== lpdA Dihydrolipoyl dehydrogenase, Enterococcus faecalis [Q835M1] ==

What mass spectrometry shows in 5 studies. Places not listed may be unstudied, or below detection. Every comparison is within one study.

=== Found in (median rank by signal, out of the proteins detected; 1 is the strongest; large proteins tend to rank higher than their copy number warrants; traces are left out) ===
* cultured cells	#61 of 1700 (3 studies, 12 to 530)

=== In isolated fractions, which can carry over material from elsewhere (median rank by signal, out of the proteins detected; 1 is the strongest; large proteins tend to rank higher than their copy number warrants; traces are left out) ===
* cultured cells, soluble fraction	#270 of 1500 (1 study)

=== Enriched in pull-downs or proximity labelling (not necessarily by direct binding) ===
* probe A-PM-P1 50 µM vs DMSO, in probe-labelled Enterococcus faecalis V583 cells, avidin pull-down: 5.2x (n=3)
* probe A-PM-P2 10 µM vs DMSO, in probe-labelled Enterococcus faecalis V583 cells, avidin pull-down: 2.7x (n=3)
* probe A-PM-P2 50 µM vs DMSO, in probe-labelled Enterococcus faecalis V583 cells, avidin pull-down: 7.1x (n=4)